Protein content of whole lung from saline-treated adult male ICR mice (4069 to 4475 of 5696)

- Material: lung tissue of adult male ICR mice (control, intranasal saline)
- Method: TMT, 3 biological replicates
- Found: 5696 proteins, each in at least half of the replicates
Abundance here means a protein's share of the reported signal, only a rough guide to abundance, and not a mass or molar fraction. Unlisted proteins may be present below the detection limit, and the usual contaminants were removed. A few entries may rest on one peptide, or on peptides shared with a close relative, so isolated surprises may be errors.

rank,gene,protein name,share (ppm)
4069,Fam210b,"Protein FAM210B, mitochondrial",28
4070,Stfa3,Stefin-3,28
4071,Sowahc,Ankyrin repeat domain-containing protein SOWAHC,28
4072,Abca8b,ABC-type organic anion transporter ABCA8B,28
4073,Clec2d,C-type lectin domain family 2 member D,28
4074,Tbck,TBC domain-containing protein kinase-like protein,28
4075,Polr2h,"DNA-directed RNA polymerases I, II, and III subunit RPABC3",28
4076,Nhp2,H/ACA ribonucleoprotein complex subunit 2,28
4077,Ghdc,GH3 domain-containing protein,28
4078,Nedd9,Enhancer of filamentation 1,28
4079,Phf2,Lysine-specific demethylase PHF2,28
4080,Chkb,Choline/ethanolamine kinase,28
4081,Arrdc1,Arrestin domain-containing protein 1,28
4082,Lyz1,Lysozyme C-1,28
4083,Bcas3,BCAS3 microtubule associated cell migration factor,28
4084,Stard10,START domain-containing protein 10,28
4085,Sdc1,Syndecan-1,28
4086,Cyp4v2,Cytochrome P450 4V2,28
4087,Gatm,"Glycine amidinotransferase, mitochondrial",28
4088,Alox15,Polyunsaturated fatty acid lipoxygenase ALOX15,28
4089,Rab11fip5,Rab11 family-interacting protein 5,28
4090,Cox17,Cytochrome c oxidase copper chaperone,28
4091,Gtf2b,Transcription initiation factor IIB,28
4092,Hnrnph2,Heterogeneous nuclear ribonucleoprotein H2,28
4093,Podn,Podocan,28
4094,Nadk2,"NAD kinase 2, mitochondrial",28
4095,Qrich1,Transcriptional regulator QRICH1,28
4096,Vps51,Vacuolar protein sorting-associated protein 51 homolog,28
4097,Nup160,Nuclear pore complex protein Nup160,28
4098,Glyr1,Cytokine-like nuclear factor N-PAC,28
4099,Usp39,Ubiquitin carboxyl-terminal hydrolase 39,28
4100,Vps13a,Intermembrane lipid transfer protein VPS13A,28
4101,Abca8a,ABC-type organic anion transporter ABCA8A,28
4102,Kbtbd11,Kelch repeat and BTB domain-containing protein 11,27
4103,Otud6b,Deubiquitinase OTUD6B,27
4104,Zfp36l1,mRNA decay activator protein ZFP36L1,27
4105,Ctdspl,CTD small phosphatase-like protein,27
4106,Ndufa7,NADH dehydrogenase [ubiquinone] 1 alpha subcomplex subunit 7,27
4107,Svip,Small VCP/p97-interacting protein,27
4108,Kdm1a,Lysine-specific histone demethylase 1A,27
4109,Srd5a3,Polyprenal reductase,27
4110,Rmc1,Regulator of MON1-CCZ1 complex,27
4111,Pank4,4'-phosphopantetheine phosphatase,27
4112,Mcl1,Induced myeloid leukemia cell differentiation protein Mcl-1 homolog,27
4113,Ascc1,Activating signal cointegrator 1 complex subunit 1,27
4114,Prex1,"Phosphatidylinositol 3,4,5-trisphosphate-dependent Rac exchanger 1 protein",27
4115,Drg1,Developmentally-regulated GTP-binding protein 1,27
4116,Osgep,tRNA N6-adenosine threonylcarbamoyltransferase,27
4117,Gpx8,Probable glutathione peroxidase 8,27
4118,Mtmr6,"Phosphatidylinositol-3,5-bisphosphate 3-phosphatase MTMR6",27
4119,Rbm15,RNA-binding protein 15,27
4120,Radil,Ras-associating and dilute domain-containing protein,27
4121,Mfn1,Mitofusin-1,27
4122,Sh2d4a,SH2 domain-containing protein 4A,27
4123,Hmgb3,High mobility group protein B3,27
4124,L3hypdh,Trans-L-3-hydroxyproline dehydratase,27
4125,Fndc3a,Fibronectin type-III domain-containing protein 3A,27
4126,Ubl5,Ubiquitin-like protein 5,27
4127,Ncbp2,Nuclear cap-binding protein subunit 2,27
4128,Arhgap5,Rho GTPase-activating protein 5,27
4129,Abhd10,"Palmitoyl-protein thioesterase ABHD10, mitochondrial",27
4130,Tfip11,Tuftelin-interacting protein 11,27
4131,Osbpl2,Oxysterol-binding protein-related protein 2,27
4132,Aldh16a1,Aldehyde dehydrogenase family 16 member A1,27
4133,Apbb2,Amyloid beta precursor protein binding family B member 2,27
4134,Mfn2,Mitofusin-2,27
4135,Zcchc8,Zinc finger CCHC domain-containing protein 8,27
4136,Sart1,U4/U6.U5 tri-snRNP-associated protein 1,27
4137,Hdac6,Protein deacetylase HDAC6,27
4138,Rad50,DNA repair protein RAD50,27
4139,Cth,Cystathionine gamma-lyase,27
4140,Rgcc,Regulator of cell cycle RGCC,27
4141,Myo9b,Unconventional myosin-IXb,27
4142,Alg1,Chitobiosyldiphosphodolichol beta-mannosyltransferase,27
4143,Tbl1x,F-box-like/WD repeat-containing protein TBL1X,27
4144,Txnrd3,Thioredoxin reductase 3,27
4145,Lrat,Lecithin retinol acyltransferase,27
4146,Opa3,Optic atrophy 3 protein homolog,27
4147,Tmem204,Transmembrane protein 204,26
4148,Ylpm1,YLP motif-containing protein 1,26
4149,Tsnax,Translin-associated protein X,26
4150,Cops8,COP9 signalosome complex subunit 8,26
4151,Rbx1,E3 ubiquitin-protein ligase RBX1,26
4152,G0s2,G0/G1 switch protein 2,26
4153,Bccip,BRCA2 and CDKN1A-interacting protein,26
4154,Yy1,Transcriptional repressor protein YY1,26
4155,Fhl3,Four and a half LIM domains protein 3,26
4156,Cdr2l,Cerebellar degeneration-related protein 2-like,26
4157,Gpr107,Protein GPR107,26
4158,P01644,Ig kappa chain V-V region HP R16.7,26
4159,Mien1,Migration and invasion enhancer 1,26
4160,C1qb,Complement C1q subcomponent subunit B,26
4161,Stag1,Cohesin subunit SA-1,26
4162,H2-DMb1,"Class II histocompatibility antigen, M beta 1 chain",26
4163,H2-T23,"H-2 class I histocompatibility antigen, D-37 alpha chain",26
4164,Apobr,Apolipoprotein B receptor,26
4165,Coil,Coilin,26
4166,Crispld2,Cysteine-rich secretory protein LCCL domain-containing 2,26
4167,Ankmy2,Ankyrin repeat and MYND domain-containing protein 2,26
4168,Sdr39u1,Epimerase family protein SDR39U1,26
4169,Gne,Bifunctional UDP-N-acetylglucosamine 2-epimerase/N-acetylmannosamine kinase,26
4170,Stim2,Stromal interaction molecule 2,26
4171,Yipf3,Protein YIPF3,26
4172,Oard1,ADP-ribose glycohydrolase OARD1,26
4173,Ptdss1,Phosphatidylserine synthase 1,26
4174,Kiaa2013,Uncharacterized protein KIAA2013,26
4175,Pdgfrb,Platelet-derived growth factor receptor beta,26
4176,Plekho1,Pleckstrin homology domain-containing family O member 1,26
4177,Ccdc8,Coiled-coil domain-containing protein 8 homolog,26
4178,Orai1,Calcium release-activated calcium channel protein 1,26
4179,Rarres2,Retinoic acid receptor responder protein 2,26
4180,Tram2,Translocating chain-associated membrane protein 2,26
4181,Rmnd5a,E3 ubiquitin-protein ligase RMND5A,26
4182,Ndrg1,Protein NDRG1,26
4183,Arl2,ADP-ribosylation factor-like protein 2,26
4184,Hdac5,Histone deacetylase 5,26
4185,Tsc22d2,TSC22 domain family protein 2,26
4186,Zmynd11,Zinc finger MYND domain-containing protein 11,26
4187,Grk2,Beta-adrenergic receptor kinase 1,26
4188,Fgd3,"FYVE, RhoGEF and PH domain-containing protein 3",26
4189,Acbd5,Acyl-CoA-binding domain-containing protein 5,26
4190,Tmem41b,Transmembrane protein 41B,26
4191,Kifbp,KIF-binding protein,26
4192,Tmem65,Transmembrane protein 65,26
4193,Pak1ip1,p21-activated protein kinase-interacting protein 1,26
4194,Pi4k2a,Phosphatidylinositol 4-kinase type 2-alpha,26
4195,Plpp1,Phospholipid phosphatase 1,26
4196,Fsip1,Fibrous sheath-interacting protein 1,26
4197,Pter,N-acetyltaurine hydrolase,25
4198,Rassf8,Ras association domain-containing protein 8,25
4199,Gmeb2,Glucocorticoid modulatory element-binding protein 2,25
4200,Slc35b1,Solute carrier family 35 member B1,25
4201,Ubap1,Ubiquitin-associated protein 1,25
4202,Frg1,Protein FRG1,25
4203,Ebpl,Emopamil-binding protein-like,25
4204,Fam20b,Glycosaminoglycan xylosylkinase,25
4205,Arhgef10,Rho guanine nucleotide exchange factor 10,25
4206,Cox4i2,"Cytochrome c oxidase subunit 4 isoform 2, mitochondrial",25
4207,Fbln2,Fibulin-2,25
4208,Rbbp7,Histone-binding protein RBBP7,25
4209,Micu2,"Calcium uptake protein 2, mitochondrial",25
4210,Larp4,La-related protein 4,25
4211,Igfals,Insulin-like growth factor-binding protein complex acid labile subunit,25
4212,Pgs1,"CDP-diacylglycerol--glycerol-3-phosphate 3-phosphatidyltransferase, mitochondrial",25
4213,Ttc7a,Tetratricopeptide repeat protein 7A,25
4214,Atg5,Autophagy protein 5,25
4215,Creld1,Protein disulfide isomerase Creld1,25
4216,Nufip2,FMR1-interacting protein NUFIP2,25
4217,Dennd2b,DENN domain-containing protein 2B,25
4218,Usp46,Ubiquitin carboxyl-terminal hydrolase 46,25
4219,Cd14,Monocyte differentiation antigen CD14,25
4220,Ube2e1,Ubiquitin-conjugating enzyme E2 E1,25
4221,Timm8a1,Mitochondrial import inner membrane translocase subunit Tim8 A,25
4222,Tdrd7,Tudor domain-containing protein 7,25
4223,Vps8,Vacuolar protein sorting-associated protein 8 homolog,25
4224,Ndufv3,"NADH dehydrogenase [ubiquinone] flavoprotein 3, mitochondrial",25
4225,Eif4e3,Eukaryotic translation initiation factor 4E type 3,25
4226,Naa35,"N-alpha-acetyltransferase 35, NatC auxiliary subunit",25
4227,Kiaa0513,Uncharacterized protein KIAA0513,25
4228,Mcmbp,Mini-chromosome maintenance complex-binding protein,25
4229,Psmd9,26S proteasome non-ATPase regulatory subunit 9,25
4230,Zw10,Centromere/kinetochore protein zw10 homolog,25
4231,Shc1,SHC-transforming protein 1,25
4232,Ednra,Endothelin-1 receptor,25
4233,Taok2,Serine/threonine-protein kinase TAO2,25
4234,Synj2bp,Synaptojanin-2-binding protein,25
4235,Macrod1,ADP-ribose glycohydrolase MACROD1,24
4236,Smurf2,E3 ubiquitin-protein ligase SMURF2,24
4237,Col15a1,Collagen alpha-1(XV) chain,24
4238,Tox4,TOX high mobility group box family member 4,24
4239,Brix1,Ribosome biogenesis protein BRX1 homolog,24
4240,Pus10,tRNA pseudouridine synthase Pus10,24
4241,Ccny,Cyclin-Y,24
4242,Ralyl,RNA-binding Raly-like protein,24
4243,Cd5l,CD5 antigen-like,24
4244,Rpl39,Large ribosomal subunit protein eL39,24
4245,Cep135,Centrosomal protein of 135 kDa,24
4246,Golph3l,Golgi phosphoprotein 3-like,24
4247,Dctn5,Dynactin subunit 5,24
4248,Ackr1,Atypical chemokine receptor 1,24
4249,Retreg2,Reticulophagy regulator 2,24
4250,Sfr1,Swi5-dependent recombination DNA repair protein 1 homolog,24
4251,Ppp2r5c,Serine/threonine-protein phosphatase 2A 56 kDa regulatory subunit gamma isoform,24
4252,Gimap8,GTPase IMAP family member 8,24
4253,Itga9,Integrin alpha-9,24
4254,Coa6,Cytochrome c oxidase assembly factor 6 homolog,24
4255,Gatad2b,Transcriptional repressor p66-beta,24
4256,Derl2,Derlin-2,24
4257,C1s1,Complement C1s-1 subcomponent,24
4258,Ikzf1,DNA-binding protein Ikaros,24
4259,Tbc1d5,TBC1 domain family member 5,24
4260,Aldoc,Fructose-bisphosphate aldolase C,24
4261,Efnb2,Ephrin-B2,24
4262,Npl,N-acetylneuraminate lyase,24
4263,Wipi1,WD repeat domain phosphoinositide-interacting protein 1,24
4264,Pyhin1,Pyrin and HIN domain-containing protein 1,24
4265,Toe1,Target of EGR1 protein 1,24
4266,Mepce,7SK snRNA methylphosphate capping enzyme,24
4267,Rnf181,E3 ubiquitin-protein ligase RNF181,24
4268,Sfxn2,Sideroflexin-2,24
4269,Upf2,Regulator of nonsense transcripts 2,24
4270,Gca,Grancalcin,24
4271,Pld1,Phospholipase D1,24
4272,Ushbp1,Harmonin-binding protein USHBP1,24
4273,Fbxo6,F-box only protein 6,24
4274,Asns,Asparagine synthetase [glutamine-hydrolyzing],23
4275,Chmp6,Charged multivesicular body protein 6,23
4276,C2cd2l,Phospholipid transfer protein C2CD2L,23
4277,Babam1,BRISC and BRCA1-A complex member 1,23
4278,Yod1,Ubiquitin thioesterase OTU1,23
4279,Nlrx1,NLR family member X1,23
4280,Chm,Rab proteins geranylgeranyltransferase component A 1,23
4281,Egfl7,Epidermal growth factor-like protein 7,23
4282,Rell1,RELT-like protein 1,23
4283,Tpk1,Thiamine pyrophosphokinase 1,23
4284,Polr2j,DNA-directed RNA polymerase II subunit RPB11,23
4285,Irf9,Interferon regulatory factor 9,23
4286,Stk26,Serine/threonine-protein kinase 26,23
4287,Oga,Protein O-GlcNAcase,23
4288,Arhgap10,Rho GTPase-activating protein 10,23
4289,Mphosph6,M-phase phosphoprotein 6,23
4290,Slain2,SLAIN motif-containing protein 2,23
4291,Plk3,Serine/threonine-protein kinase PLK3,23
4292,Ssna1,Microtubule nucleation factor SSNA1,23
4293,Sp5,Transcription factor Sp5,23
4294,Cox14,Cytochrome c oxidase assembly protein COX14,23
4295,Cdkn2aip,CDKN2A-interacting protein,23
4296,Myct1,Myc target protein 1,23
4297,Vav3,Guanine nucleotide exchange factor VAV3,23
4298,Gpm6b,Neuronal membrane glycoprotein M6-b,23
4299,Ferry3,FERRY endosomal RAB5 effector complex subunit 3,23
4300,Me2,"NAD-dependent malic enzyme, mitochondrial",23
4301,Rrs1,Ribosome biogenesis regulatory protein homolog,23
4302,Nrbp1,Nuclear receptor-binding protein,23
4303,Unc93b1,Protein unc-93 homolog B1,23
4304,Rhd,Blood group Rh(D) polypeptide,23
4305,F5,Coagulation factor V,23
4306,Zng1,Zinc-regulated GTPase metalloprotein activator 1,23
4307,Mical2,[F-actin]-monooxygenase MICAL2,23
4308,Mrps31,Small ribosomal subunit protein mS31,23
4309,Coq9,"Ubiquinone biosynthesis protein COQ9, mitochondrial",23
4310,Ythdf1,YTH domain-containing family protein 1,23
4311,Thoc6,THO complex subunit 6 homolog,23
4312,Clpb,Mitochondrial disaggregase,23
4313,Dnajc24,DnaJ homolog subfamily C member 24,23
4314,Uqcc2,Ubiquinol-cytochrome c reductase complex assembly factor 2,23
4315,Gtf2f1,General transcription factor IIF subunit 1,23
4316,Pfkfb4,"6-phosphofructo-2-kinase/fructose-2,6-bisphosphatase 4",23
4317,Rhot2,Mitochondrial Rho GTPase 2,23
4318,Fam91a1,Protein FAM91A1,23
4319,Ugdh,UDP-glucose 6-dehydrogenase,23
4320,Gnpda2,Glucosamine-6-phosphate deaminase 2,23
4321,Kpna6,Importin subunit alpha-7,23
4322,Gfm1,"Elongation factor G, mitochondrial",22
4323,Exosc10,Exosome complex component 10,22
4324,Selenop,Selenoprotein P,22
4325,Mertk,Tyrosine-protein kinase Mer,22
4326,Metap1,Methionine aminopeptidase 1,22
4327,Manba,Beta-mannosidase,22
4328,Ctso,Cathepsin O,22
4329,Piezo1,Piezo-type mechanosensitive ion channel component 1,22
4330,Dhfr,Dihydrofolate reductase,22
4331,Tbcc,Tubulin-specific chaperone C,22
4332,Tmem126a,Transmembrane protein 126A,22
4333,Sphk2,Sphingosine kinase 2,22
4334,Ighv1-84,Immunoglobulin heavy variable 1-84,22
4335,Ehbp1,EH domain-binding protein 1,22
4336,Zmiz1,Zinc finger MIZ domain-containing protein 1,22
4337,Gsta2,Glutathione S-transferase A2,22
4338,Vps41,Vacuolar protein sorting-associated protein 41 homolog,22
4339,Tm4sf1,Transmembrane 4 L6 family member 1,22
4340,Dnm1,Dynamin-1,22
4341,Ubash3b,Ubiquitin-associated and SH3 domain-containing protein B,22
4342,Selenom,Selenoprotein M,22
4343,Optn,Optineurin,22
4344,Abcg1,ATP-binding cassette sub-family G member 1,22
4345,Mrfap1,MORF4 family-associated protein 1,22
4346,Alg3,"Dol-P-Man:Man(5)GlcNAc(2)-PP-Dol alpha-1,3-mannosyltransferase",22
4347,Chmp1b2,Charged multivesicular body protein 1B2,22
4348,Chst3,Carbohydrate sulfotransferase 3,22
4349,Casp9,Caspase-9,22
4350,Snapin,SNARE-associated protein Snapin,22
4351,Rrm2b,Ribonucleoside-diphosphate reductase subunit M2 B,22
4352,Ccs,Copper chaperone for superoxide dismutase,22
4353,Tex264,Testis-expressed protein 264 homolog,22
4354,Csgalnact2,Chondroitin sulfate N-acetylgalactosaminyltransferase 2,22
4355,Tm9sf1,Transmembrane 9 superfamily member 1,22
4356,Tle3,Transducin-like enhancer protein 3,22
4357,Ntn4,Netrin-4,22
4358,Rwdd4,RWD domain-containing protein 4,22
4359,Trmt5,tRNA (guanine(37)-N(1))-methyltransferase,22
4360,Dctn6,Dynactin subunit 6,22
4361,Dnase2,Deoxyribonuclease-2-alpha,22
4362,Mrps27,Small ribosomal subunit protein mS27,22
4363,Septin1,Septin-1,22
4364,Ap3s1,AP-3 complex subunit sigma-1,22
4365,Sh3bgrl2,SH3 domain-binding glutamic acid-rich-like protein 2,22
4366,Nde1,Nuclear distribution protein nudE homolog 1,22
4367,Elovl5,Very long chain fatty acid elongase 5,22
4368,Cdo1,Cysteine dioxygenase type 1,21
4369,F12,Coagulation factor XII,21
4370,Gk,Glycerol kinase,21
4371,Camk1,Calcium/calmodulin-dependent protein kinase type 1,21
4372,Gimap1,GTPase IMAP family member 1,21
4373,Mt1,Metallothionein-1,21
4374,Prpf38a,Pre-mRNA-splicing factor 38A,21
4375,Slc43a2,Large neutral amino acids transporter small subunit 4,21
4376,Mocs1,Molybdenum cofactor biosynthesis protein 1,21
4377,Neo1,Neogenin,21
4378,Nadk,NAD kinase,21
4379,Dolk,Dolichol kinase,21
4380,Sema7a,Semaphorin-7A,21
4381,Timm10,Mitochondrial import inner membrane translocase subunit Tim10,21
4382,Klc3,Kinesin light chain 3,21
4383,Ccdc51,Mitochondrial potassium channel,21
4384,Adm,Pro-adrenomedullin,21
4385,Uba52,Ubiquitin-ribosomal protein eL40 fusion protein,21
4386,Saraf,Store-operated calcium entry-associated regulatory factor,21
4387,Npm3,Nucleoplasmin-3,21
4388,Hoxa7,Homeobox protein Hox-A7,21
4389,Tmem164,Transmembrane protein 164,21
4390,Tmem9b,Transmembrane protein 9B,21
4391,Pam,Peptidyl-glycine alpha-amidating monooxygenase,21
4392,Pgam2,Phosphoglycerate mutase 2,21
4393,Ssh3,Protein phosphatase Slingshot homolog 3,21
4394,Igfbp4,Insulin-like growth factor-binding protein 4,21
4395,Lamp2,Lysosome-associated membrane glycoprotein 2,21
4396,C2cd5,C2 domain-containing protein 5,21
4397,Ptprd,Receptor-type tyrosine-protein phosphatase delta,21
4398,Pitpnm1,Membrane-associated phosphatidylinositol transfer protein 1,21
4399,Nipa1,Magnesium transporter NIPA1,21
4400,Pard6g,Partitioning defective 6 homolog gamma,21
4401,Sephs2,"Selenide, water dikinase 2",20
4402,Spag7,Sperm-associated antigen 7,20
4403,Ccdc127,Coiled-coil domain-containing protein 127,20
4404,Ptprk,Receptor-type tyrosine-protein phosphatase kappa,20
4405,Pip4p1,"Type 1 phosphatidylinositol 4,5-bisphosphate 4-phosphatase",20
4406,Ppp2r2d,Serine/threonine-protein phosphatase 2A 55 kDa regulatory subunit B delta isoform,20
4407,Rab3ip,Rab-3A-interacting protein,20
4408,Prom1,Prominin-1,20
4409,Q3U6N9,UPF0488 protein C8orf33 homolog,20
4410,Rtkn,Rhotekin,20
4411,Dcakd,Dephospho-CoA kinase domain-containing protein,20
4412,Kyat1,Kynurenine--oxoglutarate transaminase 1,20
4413,Ear2,Eosinophil cationic protein 2,20
4414,Foxo1,Forkhead box protein O1,20
4415,Arhgap27,Rho GTPase-activating protein 27,20
4416,Fpgt,Fucose-1-phosphate guanylyltransferase,20
4417,Irgq,Immunity-related GTPase family Q protein,20
4418,Dip2a,Disco-interacting protein 2 homolog A,20
4419,Nudt7,Peroxisomal coenzyme A diphosphatase NUDT7,20
4420,Crb3,Protein crumbs homolog 3,20
4421,Ibtk,Inhibitor of Bruton tyrosine kinase,20
4422,Erc2,ERC protein 2,20
4423,Selenoh,Selenoprotein H,20
4424,Eipr1,EARP and GARP complex-interacting protein 1,20
4425,Smc2,Structural maintenance of chromosomes protein 2,20
4426,Abcg2,Broad substrate specificity ATP-binding cassette transporter ABCG2,20
4427,Lmtk2,Serine/threonine-protein kinase LMTK2,20
4428,Tex10,Testis-expressed protein 10,20
4429,C2cd2,C2 domain-containing protein 2,20
4430,Gstm4,Glutathione S-transferase Mu 4,20
4431,Smpd4,Sphingomyelin phosphodiesterase 4,20
4432,Mgat1,"Alpha-1,3-mannosyl-glycoprotein 2-beta-N-acetylglucosaminyltransferase",20
4433,Arhgap15,Rho GTPase-activating protein 15,20
4434,Rusf1,RUS family member 1,20
4435,Atp9b,Probable phospholipid-transporting ATPase IIB,20
4436,Mustn1,Musculoskeletal embryonic nuclear protein 1,20
4437,Abhd17b,Alpha/beta hydrolase domain-containing protein 17B,20
4438,Reep3,Receptor expression-enhancing protein 3,20
4439,Ubxn1,UBX domain-containing protein 1,20
4440,Anapc13,Anaphase-promoting complex subunit 13,20
4441,Pla2g7,Platelet-activating factor acetylhydrolase,20
4442,Stard5,StAR-related lipid transfer protein 5,20
4443,Tbxas1,Thromboxane-A synthase,20
4444,Megf6,Multiple epidermal growth factor-like domains protein 6,19
4445,Tvp23b,Golgi apparatus membrane protein TVP23 homolog B,19
4446,Ss18,Protein SSXT,19
4447,Clybl,"Citramalyl-CoA lyase, mitochondrial",19
4448,Mrto4,mRNA turnover protein 4 homolog,19
4449,Septin10,Septin-10,19
4450,Mbnl2,Muscleblind-like protein 2,19
4451,Ahctf1,Protein ELYS,19
4452,Ldah,Lipid droplet-associated hydrolase,19
4453,Folh1,Glutamate carboxypeptidase 2,19
4454,Slc33a1,Acetyl-coenzyme A transporter 1,19
4455,Kctd15,BTB/POZ domain-containing protein KCTD15,19
4456,Ankrd40,Ankyrin repeat domain-containing protein 40,19
4457,Prnp,Major prion protein,19
4458,Babam2,BRISC and BRCA1-A complex member 2,19
4459,Ednrb,Endothelin receptor type B,19
4460,Washc3,WASH complex subunit 3,19
4461,Armt1,Damage-control phosphatase ARMT1,19
4462,Ppp1r16b,Protein phosphatase 1 regulatory inhibitor subunit 16B,19
4463,Stx18,Syntaxin-18,19
4464,Ifit2,Interferon-induced protein with tetratricopeptide repeats 2,19
4465,Ebp,"3-beta-hydroxysteroid-Delta(8),Delta(7)-isomerase",19
4466,Emcn,Endomucin,19
4467,Heatr3,HEAT repeat-containing protein 3,19
4468,Pelp1,"Proline-, glutamic acid- and leucine-rich protein 1",19
4469,H2-DMa,"Class II histocompatibility antigen, M alpha chain",19
4470,Mlycd,"Malonyl-CoA decarboxylase, mitochondrial",19
4471,Htatip2,Protein HTATIP2,19
4472,Hypk,Huntingtin-interacting protein K,19
4473,Fas,Tumor necrosis factor receptor superfamily member 6,19
4474,Dbr1,Lariat debranching enzyme,19
4475,Cpsf2,Cleavage and polyadenylation specificity factor subunit 2,19